**Proteins in conditioned medium of the human NSCLC cell line H522 (rows 1–418 of 1254)**

Medium conditioned by the non-small cell lung cancer line H522 was collected to catalogue released proteins. H522 had intermediate sensitivity to cisplatin (IC50 about 4.3 µM), a platinum drug that crosslinks DNA.

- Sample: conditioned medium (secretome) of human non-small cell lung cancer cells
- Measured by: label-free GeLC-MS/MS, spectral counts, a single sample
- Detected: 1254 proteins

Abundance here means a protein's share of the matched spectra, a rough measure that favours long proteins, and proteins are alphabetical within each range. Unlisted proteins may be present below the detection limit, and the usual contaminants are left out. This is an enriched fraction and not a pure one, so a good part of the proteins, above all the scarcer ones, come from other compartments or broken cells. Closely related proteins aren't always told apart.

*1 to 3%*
- SPTAN1, Spectrin alpha chain, non-erythrocytic 1

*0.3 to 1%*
- ACLY, ATP-citrate synthase
- ACTG1, Actin, cytoplasmic 2
- ACTN1, Alpha-actinin-1
- ALDH1A1, Aldehyde dehydrogenase 1A1
- ALDOA, Fructose-bisphosphate aldolase A
- APP, Amyloid-beta precursor protein
- CLSTN1, Calsyntenin-1
- CLTC, Clathrin heavy chain 1
- COL11A1, Collagen alpha-1(XI) chain
- COL14A1, Collagen alpha-1(XIV) chain
- COL5A2, Collagen alpha-2(V) chain
- DST, Dystonin
- DYNC1H1, Cytoplasmic dynein 1 heavy chain 1
- EEF1A1, Elongation factor 1-alpha 1
- EEF2, Elongation factor 2
- ENO1, Alpha-enolase
- FASN, Fatty acid synthase
- FLNA, Filamin-A
- FLNB, Filamin-B
- GAPDH, Glyceraldehyde-3-phosphate dehydrogenase
- GDI2, Rab GDP dissociation inhibitor beta
- HNRNPA1, Heterogeneous nuclear ribonucleoprotein A1
- HNRNPA2B1, Heterogeneous nuclear ribonucleoproteins A2/B1
- HSP90AA1, Heat shock protein HSP 90-alpha
- HSP90AB1, Heat shock protein HSP 90-beta
- HSPA4, Heat shock 70 kDa protein 4
- HSPA8, Heat shock cognate 71 kDa protein
- HSPD1, 60 kDa heat shock protein, mitochondrial
- HSPG2, Basement membrane-specific heparan sulfate proteoglycan core protein
- LDHA, L-lactate dehydrogenase A chain
- MACF1, Microtubule-actin cross-linking factor 1, isoforms 1/2/3/4/5
- MAP1B, Microtubule-associated protein 1B
- MFGE8, Lactadherin
- NCL, Nucleolin
- NELL2, Protein kinase C-binding protein NELL2
- PDIA4, Protein disulfide-isomerase A4
- PGK1, Phosphoglycerate kinase 1
- PLEC, Plectin
- SPOCK2, Testican-2
- SPTBN1, Spectrin beta chain, non-erythrocytic 1
- STIP1, Stress-induced-phosphoprotein 1
- TLN1, Talin-1
- TPI1, Triosephosphate isomerase
- TPM3, Tropomyosin alpha-3 chain
- TPR, Nucleoprotein TPR
- TUBA1B, Tubulin alpha-1B chain
- TUBB4B, Tubulin beta-4B chain
- VCL, Vinculin
- VGF, Neurosecretory protein VGF
- VIM, Vimentin
- YWHAE, 14-3-3 protein epsilon

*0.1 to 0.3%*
- AARS1, Alanine--tRNA ligase, cytoplasmic
- ACOT7, Cytosolic acyl coenzyme A thioester hydrolase
- ACTN4, Alpha-actinin-4
- ACTR3, Actin-related protein 3
- AGRN, Agrin
- AHCY, Adenosylhomocysteinase
- AHNAK, Neuroblast differentiation-associated protein AHNAK
- AKR1A1, Aldo-keto reductase family 1 member A1
- AKR1B1, Aldo-keto reductase family 1 member B1
- ANXA1, Annexin A1
- ANXA2, Annexin A2
- APEX1, DNA repair nuclease/redox regulator APEX1
- APLP2, Amyloid beta precursor like protein 2
- APOE, Apolipoprotein E
- ARHGDIA, Rho GDP-dissociation inhibitor 1
- ARPC2, Actin-related protein 2/3 complex subunit 2
- ATIC, Bifunctional purine biosynthesis protein ATIC
- ATP5F1B, ATP synthase F(1) complex subunit beta, mitochondrial
- CA2, Carbonic anhydrase 2
- CACYBP, Calcyclin-binding protein
- CAD, Multifunctional protein CAD
- CALM1
- CALR, Calreticulin
- CALU, Calumenin
- CAND1, Cullin-associated NEDD8-dissociated protein 1
- CAP1, Adenylyl cyclase-associated protein 1
- CAPZB, F-actin-capping protein subunit beta
- CCN1, CCN family member 1
- CCT2, T-complex protein 1 subunit beta
- CCT3, T-complex protein 1 subunit gamma
- CCT4, T-complex protein 1 subunit delta
- CCT5, T-complex protein 1 subunit epsilon
- CCT6A, T-complex protein 1 subunit zeta
- CCT7, T-complex protein 1 subunit eta
- CCT8, T-complex protein 1 subunit theta
- CFL1, Cofilin-1
- CKB, Creatine kinase B-type
- CLU, Clusterin
- COL3A1, Collagen alpha-1(III) chain
- COL6A1, Collagen alpha-1(VI) chain
- COPA, Coatomer subunit alpha
- CSE1L, Exportin-2
- DAG1, Dystroglycan 1
- DARS1, Aspartate--tRNA ligase, cytoplasmic
- DBN1, Drebrin
- DDAH1, N(G),N(G)-dimethylarginine dimethylaminohydrolase 1
- DDB1, DNA damage-binding protein 1
- DDX39B, Spliceosome RNA helicase DDX39B
- DHX9, ATP-dependent RNA helicase A
- DPP3, Dipeptidyl peptidase 3
- EEF1G, Elongation factor 1-gamma
- EIF3A, Eukaryotic translation initiation factor 3 subunit A
- EIF3B, Eukaryotic translation initiation factor 3 subunit B
- EIF4A1, Eukaryotic initiation factor 4A-I
- EIF5A, Eukaryotic translation initiation factor 5A-1
- ENAH, Protein enabled homolog
- EXTL2, Exostosin-like 2
- EZR, Ezrin
- FBLN1, Fibulin-1
- FKBP3, Peptidyl-prolyl cis-trans isomerase FKBP3
- FKBP4, Peptidyl-prolyl cis-trans isomerase FKBP4
- FSCN1, Fascin
- FTH1, Ferritin heavy chain
- FTL, Ferritin light chain
- FUBP1, Far upstream element-binding protein 1
- G6PD, Glucose-6-phosphate 1-dehydrogenase
- GANAB, Neutral alpha-glucosidase AB
- GART, Trifunctional purine biosynthetic protein adenosine-3
- GBA1, Lysosomal acid glucosylceramidase
- GDI1, Rab GDP dissociation inhibitor alpha
- GLO1, Lactoylglutathione lyase
- GOLM1, Golgi membrane protein 1
- GOT1, Aspartate aminotransferase, cytoplasmic
- GPI, Glucose-6-phosphate isomerase
- GSTO1, Glutathione S-transferase omega-1
- GSTP1, Glutathione S-transferase P
- H4C1, Histone H4
- HAPLN3, Hyaluronan and proteoglycan link protein 3
- HMGB1, High mobility group protein B1
- HMGB2, High mobility group protein B2
- HNRNPA3, Heterogeneous nuclear ribonucleoprotein A3
- HNRNPAB, Heterogeneous nuclear ribonucleoprotein A/B
- HNRNPC, Heterogeneous nuclear ribonucleoproteins C1/C2
- HNRNPD, Heterogeneous nuclear ribonucleoprotein D0
- HNRNPH1, Heterogeneous nuclear ribonucleoprotein H
- HNRNPK, Heterogeneous nuclear ribonucleoprotein K
- HSP90B1, Endoplasmin
- HSPA1B, Heat shock 70 kDa protein 1B
- HSPA5, Endoplasmic reticulum chaperone BiP
- HSPA9, Stress-70 protein, mitochondrial
- HSPB1, Heat shock protein beta-1
- HSPH1, Heat shock protein 105 kDa
- HUWE1, E3 ubiquitin-protein ligase HUWE1
- HYOU1, Hypoxia up-regulated protein 1
- IGF2R, Cation-independent mannose-6-phosphate receptor
- IGFBP2, Insulin-like growth factor-binding protein 2
- ILF3, Interleukin enhancer-binding factor 3
- IPO5, Importin-5
- IPO7, Importin-7
- IPO9, Importin-9
- KIF5B, Kinesin-1 heavy chain
- KPNB1, Importin subunit beta-1
- LAMA5, Laminin subunit alpha-5
- LAMB2, Laminin subunit beta-2
- LAMC1, Laminin subunit gamma-1
- LDHB, L-lactate dehydrogenase B chain
- LMNA, Prelamin-A/C
- LRPPRC, Leucine-rich PPR motif-containing protein, mitochondrial
- LTA4H, Leukotriene A-4 hydrolase
- MAN2A1, Alpha-mannosidase 2
- MAP4, Microtubule-associated protein 4
- MCM6, DNA replication licensing factor MCM6
- MDH1, Malate dehydrogenase, cytoplasmic
- MDH2, Malate dehydrogenase, mitochondrial
- MDK, Midkine
- MSN, Moesin
- MTAP, S-methyl-5'-thioadenosine phosphorylase
- MYH9, Myosin-9
- NASP, Nuclear autoantigenic sperm protein
- NEO1, Neogenin
- NID1, Nidogen-1
- NME2, Nucleoside diphosphate kinase B
- NONO, Non-POU domain-containing octamer-binding protein
- NPEPPS, Puromycin-sensitive aminopeptidase
- NPM1, Nucleophosmin
- NUCB1, Nucleobindin-1
- NUDC, Nuclear migration protein nudC
- P4HB, Protein disulfide-isomerase
- PA2G4, Proliferation-associated protein 2G4
- PABPC1, Polyadenylate-binding protein 1
- PAICS, Bifunctional phosphoribosylaminoimidazole carboxylase/phosphoribosylaminoimidazole succinocarboxamide synthetase
- PARK7, Parkinson disease protein 7
- PDGFC, Platelet-derived growth factor C
- PDIA3, Protein disulfide-isomerase A3
- PFN1, Profilin-1
- PGAM1, Phosphoglycerate mutase 1
- PGD, 6-phosphogluconate dehydrogenase, decarboxylating
- PGM1, Phosphoglucomutase-1
- PKM, Pyruvate kinase PKM
- PLOD1, Procollagen-lysine,2-oxoglutarate 5-dioxygenase 1
- PNP, Purine nucleoside phosphorylase
- PPA1, Inorganic pyrophosphatase
- PPIA, Peptidyl-prolyl cis-trans isomerase A
- PPIB, Peptidyl-prolyl cis-trans isomerase B
- PPIL1, Peptidyl-prolyl cis-trans isomerase-like 1
- PPP2R1A, Serine/threonine-protein phosphatase 2A 65 kDa regulatory subunit A alpha isoform
- PRDX1, Peroxiredoxin-1
- PRDX6, Peroxiredoxin-6
- PRKDC, DNA-dependent protein kinase catalytic subunit
- PSAT1, Phosphoserine aminotransferase
- PSMA1, Proteasome subunit alpha type-1
- PSMA3, Proteasome subunit alpha type-3
- PSMA6, Proteasome subunit alpha type-6
- PSMA7, Proteasome subunit alpha type-7
- PSMB5, Proteasome subunit beta type-5
- PSMD2, 26S proteasome non-ATPase regulatory subunit 2
- PSMD3, 26S proteasome non-ATPase regulatory subunit 3
- PSME3, Proteasome activator complex subunit 3
- PTBP1, Polypyrimidine tract-binding protein 1
- PTPRF, Receptor-type tyrosine-protein phosphatase F
- PTPRS, Receptor-type tyrosine-protein phosphatase S
- PYGL, Glycogen phosphorylase, liver form
- QSOX1, Sulfhydryl oxidase 1
- RACK1, Small ribosomal subunit protein RACK1
- RAN, GTP-binding nuclear protein Ran
- RBMX, RNA-binding motif protein, X chromosome
- RNH1, Ribonuclease inhibitor
- RNPEP, Aminopeptidase B
- RPL10A, Large ribosomal subunit protein uL1
- RPL5, Large ribosomal subunit protein uL18
- RPLP0, Large ribosomal subunit protein uL10
- RPS27A, Ubiquitin-ribosomal protein eS31 fusion protein
- RPSA, Small ribosomal subunit protein uS2
- RUVBL2, RuvB-like 2
- SEMA3A, Semaphorin-3A
- SEMA3C, Semaphorin-3C
- SERBP1, SERPINE1 mRNA-binding protein 1
- SERPINE2, Glia-derived nexin
- SERPINH1, Serpin H1
- SF3B3, Splicing factor 3B subunit 3
- SFPQ, Splicing factor, proline- and glutamine-rich
- SMC3, Structural maintenance of chromosomes protein 3
- SND1, Staphylococcal nuclease domain-containing protein 1
- SNRNP200, U5 small nuclear ribonucleoprotein 200 kDa helicase
- SSB, Lupus La protein
- STMN1, Stathmin
- TALDO1, Transaldolase
- TARS1, Threonine--tRNA ligase 1, cytoplasmic
- TCP1, T-complex protein 1 subunit alpha
- TENM3, Teneurin-3
- TFRC, Transferrin receptor protein 1
- THBS3, Thrombospondin-3
- TIMP1, Metalloproteinase inhibitor 1
- TIMP2, Metalloproteinase inhibitor 2
- TKT, Transketolase
- TXNRD1, Thioredoxin reductase 1, cytoplasmic
- UBA1, Ubiquitin-like modifier-activating enzyme 1
- UBR4, E3 ubiquitin-protein ligase UBR4
- UCHL1, Ubiquitin carboxyl-terminal hydrolase isozyme L1
- VCP, Transitional endoplasmic reticulum ATPase
- WARS1, Tryptophan--tRNA ligase, cytoplasmic
- WDR1, WD repeat-containing protein 1
- XPO1, Exportin-1
- XRCC5, X-ray repair cross-complementing protein 5
- XRCC6, X-ray repair cross-complementing protein 6
- YWHAQ, 14-3-3 protein theta
- YWHAZ, 14-3-3 protein zeta/delta

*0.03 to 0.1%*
- ACTR2, Actin-related protein 2
- AHSA1, Activator of 90 kDa heat shock protein ATPase homolog 1
- AIFM1, Apoptosis-inducing factor 1, mitochondrial
- ALDH7A1, Alpha-aminoadipic semialdehyde dehydrogenase
- AMIGO2, Amphoterin-induced protein 2
- ANP32B, Acidic leucine-rich nuclear phosphoprotein 32 family member B
- AP2A1, AP-2 complex subunit alpha-1
- AP2B1, AP-2 complex subunit beta
- APLP1, Amyloid beta precursor like protein 1
- ARCN1, Coatomer subunit delta
- ATP6AP2, Renin receptor
- ATRN, Attractin
- B4GAT1, Beta-1,4-glucuronyltransferase 1
- BPNT1, 3'(2'),5'-bisphosphate nucleotidase 1
- CANT1, Soluble calcium-activated nucleotidase 1
- CAP2, Adenylyl cyclase-associated protein 2
- CDC37, Hsp90 co-chaperone Cdc37
- CHID1, Chitinase domain-containing protein 1
- CHORDC1, Cysteine and histidine-rich domain-containing protein 1
- CLIC4, Chloride intracellular channel protein 4
- CNDP2, Cytosolic non-specific dipeptidase
- COL18A1, Collagen alpha-1(XVIII) chain
- COPS5, COP9 signalosome complex subunit 5
- CORO1C, Coronin-1C
- COTL1, Coactosin-like protein
- CTSD, Cathepsin D
- CYRIB, CYFIP-related Rac1 interactor B
- DCPS, m7GpppX diphosphatase
- DIAPH1, Protein diaphanous homolog 1
- DLD, Dihydrolipoyl dehydrogenase, mitochondrial
- EEF1D, Elongation factor 1-delta
- EFTUD2, 116 kDa U5 small nuclear ribonucleoprotein component
- EIF2S1, Eukaryotic translation initiation factor 2 subunit 1
- EIF2S3, Eukaryotic translation initiation factor 2 subunit 3
- EIF3L, Eukaryotic translation initiation factor 3 subunit L
- EIF4H, Eukaryotic translation initiation factor 4H
- EPRS1, Bifunctional glutamate/proline--tRNA ligase
- ETF1, Eukaryotic peptide chain release factor subunit 1
- FAM3C, Protein FAM3C
- FAM50A, Protein FAM50A
- FKBP5, Peptidyl-prolyl cis-trans isomerase FKBP5
- G3BP1, Ras GTPase-activating protein-binding protein 1
- GARS1, Glycine--tRNA ligase
- GGH, Gamma-glutamyl hydrolase
- GLOD4, Glyoxalase domain-containing protein 4
- GLUD1, Glutamate dehydrogenase 1, mitochondrial
- GNPDA1, Glucosamine-6-phosphate deaminase 1
- GOT2, Aspartate aminotransferase, mitochondrial
- GPC1, Glypican-1
- GRB2, Growth factor receptor-bound protein 2
- GSR, Glutathione reductase, mitochondrial
- GSS, Glutathione synthetase
- HARS1, Histidine--tRNA ligase, cytoplasmic
- HDGF, Hepatoma-derived growth factor
- HNRNPL, Heterogeneous nuclear ribonucleoprotein L
- HPRT1, Hypoxanthine-guanine phosphoribosyltransferase
- IARS1, Isoleucine--tRNA ligase, cytoplasmic
- IDE, Insulin-degrading enzyme
- IDH1, Isocitrate dehydrogenase [NADP] cytoplasmic
- ILF2, Interleukin enhancer-binding factor 2
- IMPDH2, Inosine-5'-monophosphate dehydrogenase 2
- IQGAP1, Ras GTPase-activating-like protein IQGAP1
- ISYNA1, Inositol-3-phosphate synthase 1
- KARS1, Lysine--tRNA ligase
- KHSRP, Far upstream element-binding protein 2
- L1CAM, Neural cell adhesion molecule L1
- LASP1, LIM and SH3 domain protein 1
- LGMN, Legumain
- LMNB1, Lamin-B1
- LMNB2, Lamin-B2
- LRP1, Prolow-density lipoprotein receptor-related protein 1
- MAGOHB, Protein mago nashi homolog 2
- MANF, Mesencephalic astrocyte-derived neurotrophic factor
- MAPRE1, Microtubule-associated protein RP/EB family member 1
- MAT2A, S-adenosylmethionine synthase isoform type-2
- MCM2, DNA replication licensing factor MCM2
- MCM3, DNA replication licensing factor MCM3
- MCM4, DNA replication licensing factor MCM4
- MGAT5, Alpha-1,6-mannosylglycoprotein 6-beta-N-acetylglucosaminyltransferase A
- NAMPT, Nicotinamide phosphoribosyltransferase
- NAP1L1, Nucleosome assembly protein 1-like 1
- NAXE, NAD(P)H-hydrate epimerase
- NRDC, Nardilysin
- NUDT21, Cleavage and polyadenylation specificity factor subunit 5
- NUDT5, ADP-sugar pyrophosphatase
- NUMA1, Nuclear mitotic apparatus protein 1
- OLA1, Obg-like ATPase 1
- OTUB1, Ubiquitin thioesterase OTUB1
- PARP1, Poly [ADP-ribose] polymerase 1
- PCMT1, Protein-L-isoaspartate(D-aspartate) O-methyltransferase
- PCNA, Proliferating cell nuclear antigen
- PDCD6IP, Programmed cell death 6-interacting protein
- PDIA6, Protein disulfide-isomerase A6
- PEBP1, Phosphatidylethanolamine-binding protein 1
- PEPD, Xaa-Pro dipeptidase
- PFAS, Phosphoribosylformylglycinamidine synthase
- PFDN2, Prefoldin subunit 2
- PFKP, ATP-dependent 6-phosphofructokinase, platelet type
- PPP1CA, Serine/threonine-protein phosphatase PP1-alpha catalytic subunit
- PPP2CA, Serine/threonine-protein phosphatase 2A catalytic subunit alpha isoform
- PRDX2, Peroxiredoxin-2
- PRDX4, Peroxiredoxin-4
- PRMT1, Protein arginine N-methyltransferase 1
- PRPF8, Pre-mRNA-processing-splicing factor 8
- PSAP, Prosaposin
- PSMA2, Proteasome subunit alpha type-2
- PSMA4, Proteasome subunit alpha type-4
- PSMA5, Proteasome subunit alpha type-5
- PSMB1, Proteasome subunit beta type-1
- PSMB2, Proteasome subunit beta type-2
- PSMB3, Proteasome subunit beta type-3
- PSMC5, 26S proteasome regulatory subunit 8
- PSMD11, 26S proteasome non-ATPase regulatory subunit 11
- PSMD6, 26S proteasome non-ATPase regulatory subunit 6
- PSME1, Proteasome activator complex subunit 1
- PTGES3, Prostaglandin E synthase 3
- PTK7, Inactive tyrosine-protein kinase 7
- PTMA, Prothymosin alpha
- PYGB, Glycogen phosphorylase, brain form
- RBBP7, Histone-binding protein RBBP7
- RCC2, Protein RCC2
- RDX, Radixin
- RPS12, Small ribosomal subunit protein eS12
- RPS3, Small ribosomal subunit protein uS3
- RRM2, Ribonucleoside-diphosphate reductase subunit M2
- RUVBL1, RuvB-like 1
- SARS1, Serine--tRNA ligase, cytoplasmic
- SDF4, 45 kDa calcium-binding protein
- SEPTIN11, Septin-11
- SEPTIN2, Septin-2
- SEPTIN7, Septin-7
- SERPINB6, Serpin B6
- SERPINE1, Plasminogen activator inhibitor 1
- SET, Protein SET
- SF3B1, Splicing factor 3B subunit 1
- SF3B2, Splicing factor 3B subunit 2
- SMC1A, Structural maintenance of chromosomes protein 1A
- SORD, Sorbitol dehydrogenase
- SPAG9, C-Jun-amino-terminal kinase-interacting protein 4
- STRAP, Serine-threonine kinase receptor-associated protein
- SYNCRIP, Heterogeneous nuclear ribonucleoprotein Q
- TAF15, TATA-binding protein-associated factor 2N
- TBCA, Tubulin-specific chaperone A
- TNPO1, Transportin-1
- TP53I3, Quinone oxidoreductase PIG3
- TRIM28, Transcription intermediary factor 1-beta
- TSN, Translin
- TUBB2A, Tubulin beta-2A chain
- TUBB3, Tubulin beta-3 chain
- TXN, Thioredoxin
- TXNDC5, Thioredoxin domain-containing protein 5
- UBE2I, SUMO-conjugating enzyme UBC9
- USP14, Ubiquitin carboxyl-terminal hydrolase 14
- USP9X, Ubiquitin carboxyl-terminal hydrolase 9X
- WDR12, Ribosome biogenesis protein WDR12
- YARS1, Tyrosine--tRNA ligase, cytoplasmic
- YBX1, Y-box-binding protein 1
- YWHAG, 14-3-3 protein gamma
- YWHAH, 14-3-3 protein eta

Fibrillar collagens XI and V and collagen XIV rank high, together with neurosecretory VGF, NELL2 and testican-2, which points to neuroendocrine-like secretion by this line. Aldehyde dehydrogenase 1A1 and fatty acid synthase are also among the most abundant proteins. Large cytoskeletal proteins such as spectrins and MACF1 lead the list, a reminder that conditioned medium also carries proteins from lysed cells.